**Drosophila melanogaster Regulatory protein zeste (Dmel\CG15107)**

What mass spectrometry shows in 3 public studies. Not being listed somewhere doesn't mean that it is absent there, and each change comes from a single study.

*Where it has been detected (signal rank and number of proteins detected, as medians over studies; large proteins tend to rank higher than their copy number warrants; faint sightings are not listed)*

- S2R+ cells — rank 2900 of 4300 (1 study)

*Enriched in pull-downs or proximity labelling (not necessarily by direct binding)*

- meta-loop anchor L34_A39 DNA vs control DNA pull-down — DNA pull-downs of in vitro assembled chromatin from Drosophila melanogaster embryo extract incubated with adult head nuclear extract — 12× (n=3)
- meta-loop anchor L34_A42 DNA vs control DNA pull-down — DNA pull-downs of in vitro assembled chromatin from Drosophila melanogaster embryo extract incubated with adult head nuclear extract — 7.5× (n=3)
- meta-loop anchor L24_A28 DNA vs control DNA pull-down — DNA pull-downs of in vitro assembled chromatin from Drosophila melanogaster embryo extract incubated with adult head nuclear extract — 8.5× (n=3)
- meta-loop anchor L24_A32 DNA vs control DNA pull-down — DNA pull-downs of in vitro assembled chromatin from Drosophila melanogaster embryo extract incubated with adult head nuclear extract — 5.2× (n=3)
- hangover-FLAG anti-FLAG IP vs untagged control anti-FLAG IP — nuclear extracts of Drosophila S2 cells — 12× (n=3)
- hangover-GFP anti-GFP IP vs untagged control anti-GFP IP — nuclear extracts of Drosophila S2 cells — 7.5× (n=3)